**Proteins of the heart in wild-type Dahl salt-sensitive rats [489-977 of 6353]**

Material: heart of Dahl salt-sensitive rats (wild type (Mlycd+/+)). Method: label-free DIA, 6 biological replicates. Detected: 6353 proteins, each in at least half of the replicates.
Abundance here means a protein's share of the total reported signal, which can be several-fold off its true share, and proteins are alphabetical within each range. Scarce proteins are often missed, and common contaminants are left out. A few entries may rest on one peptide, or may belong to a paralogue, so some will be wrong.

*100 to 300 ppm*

* A0A8I5YC01 (GTPase, IMAP family member 1)
* A0A8I5ZQQ9 (Adenylate kinase 2, mitochondrial)
* A0A8I6A2P1 (RRM domain-containing protein)
* A0A8I6A2W7 (ADP/ATP translocase)
* A0A8I6ASS6 (L-lactate dehydrogenase)
* A0A8I6B100 (NADH dehydrogenase [ubiquinone] 1 alpha subcomplex subunit 7)
* A0A8J8YNE4 (MICOS complex subunit)
* AC118772.1
* Aco1
* Acsf3
* Acsl6
* Actr1b
* Adh5
* Adss1
* Afm
* Ahcy
* Akr1a1
* Aldh3a1
* Aldh5a1
* Anxa1
* Appl2
* Aprt
* Arhgdia
* Art3
* Atic
* Atox1
* Atp1a2
* Atp5if1
* Bgn
* Bpnt1
* Bzw2
* C1qbp
* Cast
* Ccdc141
* Cct2
* Cct3
* Cct5
* Cct6a
* Cct8
* Cd59
* Cdc37
* Cdc42
* Ces1c
* Cfh
* Cfl2
* Ckmt1
* Clic4
* Clybl
* Cmbl
* Cmpk1
* Coa3
* Col15a1
* Copg1
* Coq10a
* Coq3
* Coq5
* Coq6
* Cox6a1
* Cox7a2
* Cp
* Cpq
* Crip1
* Ctnna1
* Cyb5b
* Cyb5r3
* Dctn2
* Ddb1
* Ddt
* Ddx39b
* Dguok
* Dnaja2
* Dnajc28
* Dsc2
* Dync1h1
* Dync1i2
* Echdc2
* Eef1g
* Ehd3
* Ehd4
* Eif2s1
* Eif5a
* F1M227 (Ubiquitin-conjugating enzyme E2 variant 1)
* Fabp5
* Fdxr
* Fetub
* Fhl1
* Flna
* Flot1
* Fundc2
* Gc
* Gcdh
* Gdi2
* Gfm1
* Gna12
* Gnb1
* Gpd1
* Gpd1l
* Grpel1
* Gsn
* Gstk1
* Gsto1
* Hars1
* Hhatl
* Hnrnpa1
* Hnrnpk
* Hnrnpu
* Hsd17b4
* Hsp90aa1
* Iars2
* Idh1
* Isca2
* Itih3
* Jph2
* Kif5b
* Kpnb1
* Kyat3
* Lama4
* Ldhd
* Lgals1
* Lmnb1
* LOC102550534
* LOC134480579
* Lonp1
* Lypla1
* M0RD03 (Eukaryotic translation initiation factor 4 gamma, 1)
* Macrod1
* Maob
* Mbnl1
* Mcpt1
* Me3
* Mlycd
* Mpc1
* Mrpl12
* Msn
* Mt-nd1
* Mug2
* Myh14
* Myh7b
* Myo1c
* Ncl
* Ndufa10
* Ndufa3-ps3
* Ndufs6
* Nedd8
* Nexn
* Nherf2
* Npepps
* Nrap
* Nsfl1c
* Oat
* Obscn
* Ola1
* Opa1
* P01836 (Ig kappa chain C region, A allele)
* Pabpc4
* Pacsin2
* Pdia6
* Pdk1
* Pdk2
* Pdk4
* Pecr
* Pfkl
* Pgls
* Pgp
* Plg
* Ppa2
* Ppib
* Ppp1r12b
* Prelp
* Prkacb
* Psma2
* Psma4
* Psma7
* Psmb6
* Psmc1
* Psmc3
* Psme1
* Ptpn11
* Pygl
* Q5XIG9 (Mitochondrial fission process protein 1)
* Qdpr
* Rab14
* Rab35
* Rack1
* Rlc-a
* Rmdn1
* Rpl11
* Rpl15
* Rpl17
* Rpl23
* Rpl23a
* Rpl27a
* Rpl31
* Rpl34
* Rpl35
* Rpl36
* Rpl4
* Rpl4-ps1
* Rps10
* Rps13
* Rps15a
* Rps3a
* Rps6
* Rps7
* Rtn3
* Rtn4
* Sccpdh
* Septin2
* Serpina3l
* Serpinb6a
* Sfpq
* Sgca
* Sgcb
* Sh3kbp1
* Shmt2
* Slc4a1
* Smyd1
* Sntb1
* Snx5
* Speg
* Sptb
* Sri
* St13
* Suox
* Synpo
* Synpo2l
* Tacc2
* Tagln2
* Taldo1
* Tcp1
* Tfam
* Timm44
* Timm50
* Tln2
* Tmem65
* Tmpo
* Tpm4
* Trap1
* Txnl1
* Uba1
* Ube2n
* Uqcrh
* Usp5
* Vapb
* Xirp1

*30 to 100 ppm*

* A0A8I5YC26 (Methylmalonyl CoA epimerase)
* A0A8I5ZKV9 (Probable ATP-dependent RNA helicase DDX5)
* A0A8I5ZU65 (Proteasome 26S subunit, ATPase 6)
* A0A8I6A3Q1 (UBC core domain-containing protein)
* AABR07016623.1
* Abcb8
* Acot9
* Actn4
* Actr3
* Acy1a
* Adsl
* Ago1
* Akr7a2
* Aldh7a1
* Aoc3
* Apoc2
* Arf3/Arf1
* Arl8b
* Arpc3
* Arpc5l
* Asl
* Atp6v1a
* B2GUZ6 (Reticulon 4 interacting protein 1)
* B2RZ72 (Actin-related protein 2/3 complex subunit 4)
* Bap1
* C9
* Cald1
* Cand1
* Canx
* Cap1
* Cap2
* Carhsp1
* Cat
* Cavin3
* Ccdc51
* Cct4
* Cct7
* Cdh13
* Cdv3
* Chd6
* Chmp4b
* Ckap4
* Clpx
* Cndp2
* Col1a2
* Cops4
* Cox4i2
* Cox7c
* Cpt1a
* Csnk2a1
* Ctnnb1
* Ctsd
* Cttn
* Cyb5a
* Cygb
* Dmac2l
* Dnm2
* Dpysl3
* Dsg2
* Dtna
* Dynll2
* Dysf
* Edf1
* Eef1b2
* Eif3g
* Eif3l
* Eif4h
* Eprs1
* Erp29
* Esd
* F1LN30 (Small ubiquitin-related modifier)
* Fahd1
* Fdx1
* Fgf1
* Flot2
* Fry
* Fubp1
* Fxr1
* G3bp1
* G3V7Q7 (IQ motif containing GTPase activating protein 1)
* Gars1
* Gart
* Gda
* Glod4
* Gpc1
* Gpx3
* Gsk3b
* Gspt1
* Gsta4
* Gstm7
* Gstt2
* H2az1
* Hibch
* Hmgb1
* Hmgcl
* Hnrnpc
* Hnrnpf
* Hnrnpl
* Hnrnpm
* Hnrnpr
* Hp
* Hp1bp3
* Hrg
* Hspa1a/Hspa1b
* Hspa4
* Hyou1
* Icam2
* Igh-1a
* Ilk
* Impa1
* Inpp4b
* Iscu
* Itih1
* Khsrp
* L2hgdh
* Lap3
* Lman1
* Lmcd1
* Lmo7
* Lnpep
* LOC100911361
* Lrrc59
* Ltbp4
* Lyrm7
* Macroh2a1
* Map1
* Map1lc3a
* Mapt
* Mavs
* Mmut
* Mpc2
* Mrpl13
* Mrps23
* Mt-nd2
* Mthfd1
* Mtx2
* Myh10
* Nampt
* Ndufa11
* Ndufab1
* Ndufaf4
* Ndufb3
* Ndufb7
* Nfs1
* Nid1
* Nid2
* Nlrc3
* Nras
* Nucb1
* Nudc
* O88321 (26S proteasome non-ATPase regulatory subunit 4)
* Or8g21
* P08932 (T-kininogen 2)
* Pafah1b2
* Palld
* Pam16
* Pc
* Pcbp2
* Pdcd6ip
* Perm1
* Pgd
* Pgrmc2
* Phyh
* Pmm2
* Pmpca
* Pmpcb
* Pnp
* Pnpo
* Ppa1
* Ppid
* Ppp1cb
* Ppp1r12a
* Ppp2ca
* Prkar2a
* Psma3
* Psma5
* Psmb1
* Psmb4
* Psmc2
* Ptbp1
* Ptges2
* Ptgr1
* Pxdn
* Q642A4 (UPF0598 protein C8orf82 homolog)
* Rab1b
* Rab7a
* Rac1
* Rars1
* Rpl10
* Rpl10-ps14
* Rpl13a
* Rpl22
* Rpl24
* Rpl35a
* Rpl3l
* Rpl5
* Rps11
* Rps17
* Rps28
* Rps8
* Rras2
* Rrbp1
* Rsu1
* Rtn2
* S100a10
* Sar1b
* Sec31a
* Serbp1
* Serpinh1
* Sh3bgr
* Sh3glb1
* Slc16a1
* Slc25a22
* Slc27a1
* Slc8a1
* Sord
* Spr
* Srsf7
* Ssbp1
* Ssu72
* Stip1
* Sumo2
* Synj2bp
* Tbca
* Timm10
* Timm13
* Timm21
* Timm8a
* Timm8b
* Tom1
* Tomm70
* Tpt1
* Tubb2a
* Twf2
* Txnrd2
* Ube2m
* Ube2v2
* Vat1
* Vps35
* Vps39
* Xdh
* Xpnpep1
* Ywhaq
* Zyx